# Danio rerio Desmoplakin-A (dspa) [A0A8M2BID5]

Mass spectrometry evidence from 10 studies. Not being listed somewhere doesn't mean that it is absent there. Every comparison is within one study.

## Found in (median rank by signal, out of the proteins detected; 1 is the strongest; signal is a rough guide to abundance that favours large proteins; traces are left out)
- sperm	#240 of 4700 (1 study)
- gastrointestinal tract	#380 of 1700 (1 study)
- ventricle	#690 of 5000 (1 study)
- atrium	#790 of 5300 (1 study)
- brain	#400 of 710 (1 study)
- larva	#1200 of 6000 (1 study)
- embryo	#1400 of 7700 (1 study)
- larval trunk	#1500 of 5700 (1 study)
- liver	#1900 of 5200 (1 study)
- endothelial cells	#1200 of 2000 (1 study)

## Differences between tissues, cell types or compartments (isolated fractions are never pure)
- lens of adult wild-type AB zebrafish | lens nucleus vs lens cortex | 1.7× higher (n=3)